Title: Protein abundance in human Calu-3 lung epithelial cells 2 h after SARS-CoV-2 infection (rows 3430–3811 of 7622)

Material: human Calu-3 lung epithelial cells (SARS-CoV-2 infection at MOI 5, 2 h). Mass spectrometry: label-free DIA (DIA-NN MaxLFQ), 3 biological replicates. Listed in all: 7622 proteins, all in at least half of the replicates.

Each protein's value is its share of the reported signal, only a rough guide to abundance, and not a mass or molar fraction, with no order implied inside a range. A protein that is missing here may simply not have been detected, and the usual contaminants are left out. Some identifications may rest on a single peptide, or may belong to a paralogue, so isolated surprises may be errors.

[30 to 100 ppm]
- AASDHPPT (L-aminoadipate-semialdehyde dehydrogenase-phosphopantetheinyl transferase)
- AATF (Protein AATF)
- ABCB7 (Iron-sulfur clusters transporter ABCB7, mitochondrial)
- ABR (Active breakpoint cluster region-related protein)
- ACBD5 (Acyl-CoA-binding domain-containing protein 5)
- ALDH3A2 (Aldehyde dehydrogenase family 3 member A2)
- ANKZF1 (tRNA endonuclease ANKZF1)
- AP1G2 (AP-1 complex subunit gamma-like 2)
- APOOL (MICOS complex subunit MIC27)
- ARHGEF16 (Rho guanine nucleotide exchange factor 16)
- ATP5ME (ATP synthase F(0) complex subunit e, mitochondrial)
- BABAM1 (BRISC and BRCA1-A complex member 1)
- BABAM2 (BRISC and BRCA1-A complex member 2)
- BCS1L (Mitochondrial chaperone BCS1)
- BUD23 (18S rRNA (guanine-N(7))-methyltransferase)
- CARM1 (Histone-arginine methyltransferase CARM1)
- CLIP4 (CAP-Gly domain-containing linker protein 4)
- CLPB (Mitochondrial disaggregase)
- COG3 (Conserved oligomeric Golgi complex subunit 3)
- COG7 (Conserved oligomeric Golgi complex subunit 7)
- COPS7A (COP9 signalosome complex subunit 7a)
- COQ3 (Ubiquinone biosynthesis O-methyltransferase, mitochondrial)
- CSNK2A1 (Casein kinase II subunit alpha)
- DCAF1 (DDB1- and CUL4-associated factor 1)
- DCAF7 (DDB1- and CUL4-associated factor 7)
- DCTN6 (Dynactin subunit 6)
- DIMT1 (Dimethyladenosine transferase)
- DNAJB12 (DnaJ homolog subfamily B member 12)
- DPF2 (Zinc finger protein ubi-d4)
- EIF1AD (Probable RNA-binding protein EIF1AD)
- ELF3 (ETS-related transcription factor Elf-3)
- ELMOD2 (ELMO domain-containing protein 2)
- EPS15L1 (Epidermal growth factor receptor substrate 15-like 1)
- EXOC1 (Exocyst complex component 1)
- EXOC2 (Exocyst complex component 2)
- FAM120C (Constitutive coactivator of PPAR-gamma-like protein 2)
- FAM83G (Protein FAM83G)
- FAM91A1 (Protein FAM91A1)
- FAT1 (Protocadherin Fat 1)
- FERMT2 (Fermitin family homolog 2)
- GALNS (N-acetylgalactosamine-6-sulfatase)
- GCC1 (GRIP and coiled-coil domain-containing protein 1)
- GDF15 (Growth/differentiation factor 15)
- GGA1 (ADP-ribosylation factor-binding protein GGA1)
- GK (Glycerol kinase)
- GNL2 (Nucleolar GTP-binding protein 2)
- GNL3L (Guanine nucleotide-binding protein-like 3-like protein)
- GOLGA5 (Golgin subfamily A member 5)
- GPD1L (Glycerol-3-phosphate dehydrogenase 1-like protein)
- GSKIP (GSK3B-interacting protein)
- GTF2A2 (Transcription initiation factor IIA subunit 2)
- GTPBP10 (GTP-binding protein 10)
- H1-4 (Histone H1.4)
- HES2 (Transcription factor HES-2)
- HYI (Putative hydroxypyruvate isomerase)
- IFT25 (Intraflagellar transport protein 25 homolog)
- IGF2BP1 (Insulin-like growth factor 2 mRNA-binding protein 1)
- ISY1 (Pre-mRNA-splicing factor ISY1 homolog)
- ITPK1 (Inositol-tetrakisphosphate 1-kinase)
- LIMCH1 (LIM and calponin homology domains-containing protein 1)
- LMCD1 (LIM and cysteine-rich domains protein 1)
- LRRC20 (Leucine-rich repeat-containing protein 20)
- MDC1 (Mediator of DNA damage checkpoint protein 1)
- MFAP1 (Microfibrillar-associated protein 1)
- MINPP1 (Multiple inositol polyphosphate phosphatase 1)
- MOSPD2 (Motile sperm domain-containing protein 2)
- MRPS21 (Small ribosomal subunit protein bS21m)
- NADSYN1 (Glutamine-dependent NAD(+) synthetase)
- NBEAL2 (Neurobeachin-like protein 2)
- NFKB2 (Nuclear factor NF-kappa-B p100 subunit)
- NHLRC2 (NHL repeat-containing protein 2)
- NME2 (Nucleoside diphosphate kinase B)
- NOL9 (Polynucleotide 5'-hydroxyl-kinase NOL9)
- NR2F2 (COUP transcription factor 2)
- NRAS (GTPase NRas)
- PDP1 ([Pyruvate dehydrogenase [acetyl-transferring]]-phosphatase 1, mitochondrial)
- PDS5B (Sister chromatid cohesion protein PDS5 homolog B)
- PEX19 (Peroxisomal biogenesis factor 19)
- PPFIA1 (Liprin-alpha-1)
- PPOX (Protoporphyrinogen oxidase)
- PPP2R5A (Serine/threonine-protein phosphatase 2A 56 kDa regulatory subunit alpha isoform)
- PRPSAP1 (Phosphoribosyl pyrophosphate synthase-associated protein 1)
- PSME4 (Proteasome activator complex subunit 4)
- PTPN6 (Tyrosine-protein phosphatase non-receptor type 6)
- PYGM (Glycogen phosphorylase, muscle form)
- RAP1GDS1 (Rap1 GTPase-GDP dissociation stimulator 1)
- RIN1 (Ras and Rab interactor 1)
- RPRD2 (Regulation of nuclear pre-mRNA domain-containing protein 2)
- RRP36 (Ribosomal RNA processing protein 36 homolog)
- SDCBP2 (Syntenin-2)
- SEMA7A (Semaphorin-7A)
- SLC17A5 (Sialin)
- SLC25A20 (Mitochondrial carnitine/acylcarnitine carrier protein)
- SLC35F6 (Solute carrier family 35 member F6)
- SLC39A10 (Zinc transporter ZIP10)
- SLC67A1 (Solute carrier family 67 member A1)
- SLC7A1 (High affinity cationic amino acid transporter 1)
- SMARCD2 (SWI/SNF-related matrix-associated actin-dependent regulator of chromatin subfamily D member 2)
- SOX5 (Transcription factor SOX-5)
- SPRYD7 (SPRY domain-containing protein 7)
- SUZ12 (Polycomb protein SUZ12)
- TBCE (Tubulin-specific chaperone E)
- TFPI2 (Tissue factor pathway inhibitor 2)
- TMEM128 (Transmembrane protein 128)
- TNPO2 (Transportin-2)
- TP53I3 (Quinone oxidoreductase PIG3)
- TRIM27 (Zinc finger protein RFP)
- UBE2R2 (Ubiquitin-conjugating enzyme E2 R2)
- UFSP2 (Ufm1-specific protease 2)
- USF2 (Upstream stimulatory factor 2)
- WIPI2 (WD repeat domain phosphoinositide-interacting protein 2)
- YEATS4 (YEATS domain-containing protein 4)
- ZC3H4 (Zinc finger CCCH domain-containing protein 4)

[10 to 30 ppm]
- ABCD1 (ATP-binding cassette sub-family D member 1)
- ABRAXAS2 (BRISC complex subunit Abraxas 2)
- ACBD6 (Acyl-CoA-binding domain-containing protein 6)
- ACOT1 (Acyl-coenzyme A thioesterase 1)
- ACOX3 (Peroxisomal acyl-coenzyme A oxidase 3)
- ACTB (Actin, cytoplasmic 1)
- ADAP1 (Arf-GAP with dual PH domain-containing protein 1)
- AGL (Glycogen debranching enzyme)
- AKAP13 (A-kinase anchor protein 13)
- AKTIP (AKT-interacting protein)
- ALG2 (Alpha-1,3/1,6-mannosyltransferase ALG2)
- AMPD2 (AMP deaminase 2)
- ANAPC7 (Anaphase-promoting complex subunit 7)
- ANK3 (Ankyrin-3)
- ANKS1A (Ankyrin repeat and SAM domain-containing protein 1A)
- AP1S1 (AP-1 complex subunit sigma-1A)
- APPL2 (DCC-interacting protein 13-beta)
- AQP5 (Aquaporin-5)
- ARHGAP12 (Rho GTPase-activating protein 12)
- ARIH2 (E3 ubiquitin-protein ligase ARIH2)
- ARL2BP (ADP-ribosylation factor-like protein 2-binding protein)
- ARL6IP6 (ADP-ribosylation factor-like protein 6-interacting protein 6)
- ARSL (Arylsulfatase L)
- ASCC3 (Activating signal cointegrator 1 complex subunit 3)
- ASMTL (Probable bifunctional dTTP/UTP pyrophosphatase/methyltransferase protein)
- ASPSCR1 (Tether containing UBX domain for GLUT4)
- ATG5 (Autophagy protein 5)
- BAG3 (BAG family molecular chaperone regulator 3)
- BRD2 (Bromodomain-containing protein 2)
- BTAF1 (TATA-binding protein-associated factor 172)
- BUD31 (Protein BUD31 homolog)
- C17orf75 (Protein Njmu-R1)
- C1GALT1C1 (C1GALT1-specific chaperone 1)
- CAMK2G (Calcium/calmodulin-dependent protein kinase type II subunit gamma)
- CANT1 (Soluble calcium-activated nucleotidase 1)
- CCDC22 (Coiled-coil domain-containing protein 22)
- CD81 (CD81 antigen)
- CDK2 (Cyclin-dependent kinase 2)
- CEACAM7 (Cell adhesion molecule CEACAM7)
- CENPV (Centromere protein V)
- CERS6 (Ceramide synthase 6)
- CGGBP1 (CGG triplet repeat-binding protein 1)
- CHCHD4 (Mitochondrial intermembrane space import and assembly protein 40)
- CHD1 (Chromodomain-helicase-DNA-binding protein 1)
- CHD1L (Chromodomain-helicase-DNA-binding protein 1-like)
- CIAO2B (Cytosolic iron-sulfur assembly component 2B)
- CISD1 (CDGSH iron-sulfur domain-containing protein 1)
- CLEC3B (Tetranectin)
- CNOT9 (CCR4-NOT transcription complex subunit 9)
- COPS7B (COP9 signalosome complex subunit 7b)
- CTTNBP2NL (CTTNBP2 N-terminal-like protein)
- CWF19L1 (CWF19-like protein 1)
- CYB5R2 (NADH-cytochrome b5 reductase 2)
- CYBC1 (Cytochrome b-245 chaperone 1)
- CYP20A1 (Cytochrome P450 20A1)
- DCK (Deoxycytidine kinase)
- DCTN4 (Dynactin subunit 4)
- DDX28 (Probable ATP-dependent RNA helicase DDX28)
- DDX60 (Probable ATP-dependent RNA helicase DDX60)
- DGKA (Diacylglycerol kinase alpha)
- DGLUCY (D-glutamate cyclase, mitochondrial)
- DGUOK (Deoxyguanosine kinase, mitochondrial)
- DHRS7B (Dehydrogenase/reductase SDR family member 7B)
- DIS3L2 (DIS3-like exonuclease 2)
- DPM3 (Dolichol-phosphate mannosyltransferase subunit 3)
- DYNLT1 (Dynein light chain Tctex-type 1)
- ECI2 (Enoyl-CoA delta isomerase 2)
- EEPD1 (Endonuclease/exonuclease/phosphatase family domain-containing protein 1)
- ELF1 (ETS-related transcription factor Elf-1)
- ELP3 (Elongator complex protein 3)
- ETV6 (Transcription factor ETV6)
- FBXL8 (F-box/LRR-repeat protein 8)
- FBXO7 (F-box only protein 7)
- FCF1 (rRNA-processing protein FCF1 homolog)
- FCHO2 (F-BAR domain only protein 2)
- FITM2 (Acyl-coenzyme A diphosphatase FITM2)
- FLYWCH2 (FLYWCH family member 2)
- FOXRED1 (FAD-dependent oxidoreductase domain-containing protein 1)
- FSCN1 (Fascin)
- GABARAPL2 (Gamma-aminobutyric acid receptor-associated protein-like 2)
- GAMT (Guanidinoacetate N-methyltransferase)
- GATAD2A (Transcriptional repressor p66-alpha)
- GEMIN4 (Gem-associated protein 4)
- GGCX (Vitamin K-dependent gamma-carboxylase)
- GLMN (Glomulin)
- GLTP (Glycolipid transfer protein)
- GMNN (Geminin)
- GMPR2 (GMP reductase 2)
- GNAI1 (Guanine nucleotide-binding protein G(i) subunit alpha-1)
- GNB4 (Guanine nucleotide-binding protein subunit beta-4)
- GOSR2 (Golgi SNAP receptor complex member 2)
- GPRC5B (G-protein coupled receptor family C group 5 member B)
- GPX8 (Probable glutathione peroxidase 8)
- GTF2A1 (Transcription initiation factor IIA subunit 1)
- GTF3C2 (General transcription factor 3C polypeptide 2)
- GTF3C4 (General transcription factor 3C polypeptide 4)
- HACL1 (2-hydroxyacyl-CoA lyase 1)
- HELZ2 (3'-5' exoribonuclease HELZ2)
- HEXIM1 (Protein HEXIM1)
- HLTF (Helicase-like transcription factor)
- ICMT (Protein-S-isoprenylcysteine O-methyltransferase)
- INTS11 (Integrator complex subunit 11)
- ITSN2 (Intersectin-2)
- JUNB (Transcription factor JunB)
- KDM2A (Lysine-specific demethylase 2A)
- KIAA2013 (Uncharacterized protein KIAA2013)
- KIFC1 (Kinesin-like protein KIFC1)
- KIN (DNA/RNA-binding protein KIN17)
- KLHDC4 (Kelch domain-containing protein 4)
- LAMB1 (Laminin subunit beta-1)
- LAMB2 (Laminin subunit beta-2)
- LDAH (Lipid droplet-associated hydrolase)
- LZTFL1 (Leucine zipper transcription factor-like protein 1)
- MAIP1 (m-AAA protease-interacting protein 1, mitochondrial)
- MAP2K2 (Dual specificity mitogen-activated protein kinase kinase 2)
- MAP7 (Ensconsin)
- MAPRE3 (Microtubule-associated protein RP/EB family member 3)
- MARCHF5 (E3 ubiquitin-protein ligase MARCHF5)
- MAX (Protein max)
- MB21D2 (Nucleotidyltransferase MB21D2)
- MCRIP1 (Mapk-regulated corepressor-interacting protein 1)
- MEAF6 (Chromatin modification-related protein MEAF6)
- MECR (Enoyl-[acyl-carrier-protein] reductase, mitochondrial)
- METTL1 (tRNA (guanine-N(7)-)-methyltransferase)
- MFN2 (Mitofusin-2)
- MGAM2 (Probable maltase-glucoamylase 2)
- MGAT4B (Alpha-1,3-mannosyl-glycoprotein 4-beta-N-acetylglucosaminyltransferase B)
- MICAL2 ([F-actin]-monooxygenase MICAL2)
- MICALL2 (MICAL-like protein 2)
- MKI67 (Proliferation marker protein Ki-67)
- MORC2 (ATPase MORC2)
- MORF4L1 (Mortality factor 4-like protein 1)
- MPHOSPH10 (U3 small nucleolar ribonucleoprotein protein MPP10)
- MPZL1 (Myelin protein zero-like protein 1)
- MRI1 (Methylthioribose-1-phosphate isomerase)
- MRPL32 (Large ribosomal subunit protein bL32m)
- MRPL35 (Large ribosomal subunit protein bL35m)
- MRPS14 (Small ribosomal subunit protein uS14m)
- MST1R (Macrophage-stimulating protein receptor)
- MT-ND2 (NADH-ubiquinone oxidoreductase chain 2)
- MTG2 (Mitochondrial ribosome-associated GTPase 2)
- MX2 (Interferon-induced GTP-binding protein Mx2)
- NDC1 (Nucleoporin NDC1)
- NDUFB7 (NADH dehydrogenase [ubiquinone] 1 beta subcomplex subunit 7)
- NECAP1 (Adaptin ear-binding coat-associated protein 1)
- NEK9 (Serine/threonine-protein kinase Nek9)
- NFKBIB (NF-kappa-B inhibitor beta)
- NOP14 (Nucleolar protein 14)
- NOP9 (Nucleolar protein 9)
- NOPCHAP1 (NOP protein chaperone 1)
- NRM (Nurim)
- NSUN4 (5-cytosine rRNA methyltransferase NSUN4)
- NUDT16L1 (Tudor-interacting repair regulator protein)
- NUDT9 (ADP-ribose pyrophosphatase, mitochondrial)
- OCRL (Inositol polyphosphate 5-phosphatase OCRL)
- OGA (Protein O-GlcNAcase)
- OGDHL (2-oxoglutarate dehydrogenase-like, mitochondrial)
- OR4K3 (Olfactory receptor 4K3)
- PAAF1 (Proteasomal ATPase-associated factor 1)
- PALM2AKAP2 (PALM2-AKAP2 fusion protein)
- PARD3 (Partitioning defective 3 homolog)
- PARS2 (Probable proline--tRNA ligase, mitochondrial)
- PBRM1 (Protein polybromo-1)
- PCIF1 (mRNA (2'-O-methyladenosine-N(6)-)-methyltransferase)
- PDF (Peptide deformylase, mitochondrial)
- PEX14 (Peroxisomal membrane protein PEX14)
- PEX16 (Peroxisomal membrane protein PEX16)
- PHAX (Phosphorylated adapter RNA export protein)
- PHF14 (PHD finger protein 14)
- PHYH (Phytanoyl-CoA dioxygenase, peroxisomal)
- PIP4K2A (Phosphatidylinositol 5-phosphate 4-kinase type-2 alpha)
- PKIB (cAMP-dependent protein kinase inhibitor beta)
- POMGNT1 (Protein O-linked-mannose beta-1,2-N-acetylglucosaminyltransferase 1)
- PPP1R2 (Protein phosphatase inhibitor 2)
- PPP1R8 (Nuclear inhibitor of protein phosphatase 1)
- PPT1 (Palmitoyl-protein thioesterase 1)
- PPWD1 (Peptidylprolyl isomerase domain and WD repeat-containing protein 1)
- PRAF2 (PRA1 family protein 2)
- PRKACA (cAMP-dependent protein kinase catalytic subunit alpha)
- PTGR2 (Prostaglandin reductase 2)
- PTGR3 (Prostaglandin reductase 3)
- PTPMT1 (Phosphatidylglycerophosphatase and protein-tyrosine phosphatase 1)
- RAB23 (Ras-related protein Rab-23)
- RABGAP1 (Rab GTPase-activating protein 1)
- RALGAPA1 (Ral GTPase-activating protein subunit alpha-1)
- RARS2 (Probable arginine--tRNA ligase, mitochondrial)
- RBBP5 (Retinoblastoma-binding protein 5)
- RBM15 (RNA-binding protein 15)
- REEP3 (Receptor expression-enhancing protein 3)
- RFC3 (Replication factor C subunit 3)
- RIOX1 (Ribosomal oxygenase 1)
- RPF1 (Ribosome production factor 1)
- RPP30 (Ribonuclease P protein subunit p30)
- RRP8 (Ribosomal RNA-processing protein 8)
- RXRB (Retinoic acid receptor RXR-beta)
- SAMD4B (Protein Smaug homolog 2)
- SCAF8 (SR-related and CTD-associated factor 8)
- SCARB1 (Scavenger receptor class B member 1)
- SDF2 (Stromal cell-derived factor 2)
- SELENOS (Selenoprotein S)
- SIN3A (Paired amphipathic helix protein Sin3a)
- SLAIN2 (SLAIN motif-containing protein 2)
- SLC13A5 (Solute carrier family 13 member 5)
- SLC41A3 (Solute carrier family 41 member 3)
- SMAD3 (Mothers against decapentaplegic homolog 3)
- SMPD4 (Sphingomyelin phosphodiesterase 4)
- SPG21 (Maspardin)
- SPG7 (Mitochondrial inner membrane m-AAA protease component paraplegin)
- SPPL2A (Signal peptide peptidase-like 2A)
- STARD10 (START domain-containing protein 10)
- STING1 (Stimulator of interferon genes protein)
- STRA8 (Stimulated by retinoic acid gene 8 protein homolog)
- STX6 (Syntaxin-6)
- SURF1 (Surfeit locus protein 1)
- SURF6 (Surfeit locus protein 6)
- SYS1 (Protein SYS1 homolog)
- TAF6L (TAF6-like RNA polymerase II p300/CBP-associated factor-associated factor 65 kDa subunit 6L)
- TBC1D22A (TBC1 domain family member 22A)
- TBC1D24 (TBC1 domain family member 24)
- TCF25 (Ribosome quality control complex subunit TCF25)
- TELO2 (Telomere length regulation protein TEL2 homolog)
- TEP1 (Telomerase protein component 1)
- THG1L (Probable tRNA(His) guanylyltransferase)
- THOC7 (THO complex subunit 7)
- TIMP2 (Metalloproteinase inhibitor 2)
- TJP1 (Tight junction protein 1)
- TM7SF2 (Delta(14)-sterol reductase TM7SF2)
- TMA7 (Translation machinery-associated protein 7)
- TMC4 (Voltage-gated chloride channel TMC4)
- TMEM115 (Transmembrane protein 115)
- TMEM179B (Transmembrane protein 179B)
- TMEM230 (Transmembrane protein 230)
- TMEM35B (Transmembrane protein 35B)
- TMEM65 (Transmembrane protein 65)
- TMTC3 (Protein O-mannosyl-transferase TMTC3)
- TMUB2 (Transmembrane and ubiquitin-like domain-containing protein 2)
- TOR4A (Torsin-4A)
- TOX4 (TOX high mobility group box family member 4)
- TPP2 (Tripeptidyl-peptidase 2)
- TRAF2 (TNF receptor-associated factor 2)
- TRAPPC1 (Trafficking protein particle complex subunit 1)
- TRAPPC2L (Trafficking protein particle complex subunit 2-like protein)
- TRIM26 (Tripartite motif-containing protein 26)
- TSNAX (Translin-associated protein X)
- TSPAN14 (Tetraspanin-14)
- TTC17 (Tetratricopeptide repeat protein 17)
- TTC38 (Tetratricopeptide repeat protein 38)
- TTI1 (TELO2-interacting protein 1 homolog)
- TVP23C (Golgi apparatus membrane protein TVP23 homolog C)
- UAP1 (UDP-N-acetylhexosamine pyrophosphorylase)
- UBE2B (Ubiquitin-conjugating enzyme E2 B)
- UBE2G2 (Ubiquitin-conjugating enzyme E2 G2)
- UBE2J1 (Ubiquitin-conjugating enzyme E2 J1)
- UBE2O ((E3-independent) E2 ubiquitin-conjugating enzyme)
- UBE2S (Ubiquitin-conjugating enzyme E2 S)
- UBE2T (Ubiquitin-conjugating enzyme E2 T)
- UBE4A (Ubiquitin conjugation factor E4 A)
- UHRF1 (E3 ubiquitin-protein ligase UHRF1)
- UNC119B (Protein unc-119 homolog B)
- UNG (Uracil-DNA glycosylase)
- UTP25 (U3 small nucleolar RNA-associated protein 25 homolog)
- UXS1 (UDP-glucuronic acid decarboxylase 1)
- WAC (WW domain-containing adapter protein with coiled-coil)
- WDR44 (WD repeat-containing protein 44)
- XAB2 (Pre-mRNA-splicing factor SYF1)
- XRN1 (5'-3' exoribonuclease 1)
- YTHDC1 (YTH domain-containing protein 1)
- ZNHIT6 (Box C/D snoRNA protein 1)
- ZPR1 (Zinc finger protein ZPR1)